EFTS (Elongation factor Ts, mitochondrial) in Arabidopsis thaliana

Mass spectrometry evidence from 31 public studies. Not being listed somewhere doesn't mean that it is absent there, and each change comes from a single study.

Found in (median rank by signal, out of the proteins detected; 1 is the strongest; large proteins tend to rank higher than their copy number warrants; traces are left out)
  cell suspension culture	#930 of 4800 (1 study)
  cultured cells	#1100 of 3500 (3 studies, 710 to 1300)
  root	#2000 of 6600 (5 studies, 520 to 3500)
  leaf	#1400 of 3200 (3 studies, 300 to 1800)
  whole plant	#2000 of 4900 (3 studies, 1300 to 2300)
  seedling	#2000 of 5000 (9 studies, middle half 1300 to 2600)
  seed	#2700 of 7800 (1 study)
  shoot	#2800 of 5300 (2 studies, 1500 to 4100)

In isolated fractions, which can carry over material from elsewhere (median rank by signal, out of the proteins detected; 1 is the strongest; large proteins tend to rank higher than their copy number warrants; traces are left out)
  cell suspension culture, soluble fraction	#670 of 6000 (1 study)

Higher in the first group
  leaves of mature rosette of Arabidopsis thaliana | ciaf1-1 mutant vs wild type Col-0 | 1.4x (n=2)
  seeds of Arabidopsis thaliana Col-0 | 26 h vs 6 h after imbibition | 3x (n=3)
  seeds of Arabidopsis thaliana accession Cvi-0 | imbibed (48 h) vs after-ripened seeds, monosomal fraction | 2.5x (n=3)
  seedlings of Arabidopsis thaliana Col-0 | 150 mM NaCl for 2 days vs untreated, in Col-0 | 2.6x (n=3)
  8-day-old dark-grown seedlings of Arabidopsis thaliana | lon1-1 mutant vs wild type Col-0 | 1.7x (n=3)

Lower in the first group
  Arabidopsis thaliana plants | nitrogen starvation vs control with nitrogen, in atg7 knockout | 1.5x (n=4)

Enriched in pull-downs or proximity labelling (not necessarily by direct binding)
  mitochondria from flower buds of Arabidopsis thaliana expressing the IMTACT construct | IMTACT affinity-purified vs crude mitochondrial fraction, flower buds | 2.5x (n=4)
  streptavidin pull-downs of mitochondria from Arabidopsis thaliana root cell cultures | MTF BirA mitochondrial pull-down vs wild-type control pull-down | 2.5x (n=3)
  mRACE affinity purifications from Arabidopsis thaliana root cultures | mRACE pull-down of MTF-labelled mitochondria vs wild-type negative control, root cultures | 2.8x (n=3)